## Vitis vinifera VIT_11s0016g03210 NADP-dependent malic enzyme [P51615]

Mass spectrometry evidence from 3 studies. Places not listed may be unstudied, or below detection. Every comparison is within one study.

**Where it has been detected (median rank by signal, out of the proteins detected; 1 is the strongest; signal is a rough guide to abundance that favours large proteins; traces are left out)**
• berry skin [#20 of 1000 (1 study)]
• berry skin (Vitis vinifera with Vitis berlandieri with Vitis riparia) [#20 of 1000 (1 study)]
• berry skin (Vitis vinifera with Vitis labrusca) [#30 of 820 (1 study)]
• leaf petiole (Vitis vinifera with Grapevine red blotch virus) [#140 of 4000 (1 study)]
• berry mesocarp [#92 of 1400 (1 study)]
• young leaf (Vitis vinifera with Grapevine red blotch virus) [#140 of 2400 (1 study)]
• young leaf [#140 of 2400 (1 study)]
• leaf petiole [#250 of 3900 (1 study)]
• leaf (Vitis vinifera with Grapevine red blotch virus) [#300 of 3000 (1 study)]
• leaf [#300 of 2900 (1 study)]

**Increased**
• berry mesocarp of Niagara Rosada grapevine | veraison vs pre-veraison | 2.1× (n=3)
• berry mesocarp of Niagara Rosada grapevine | post-veraison vs pre-veraison | 2.4× (n=3)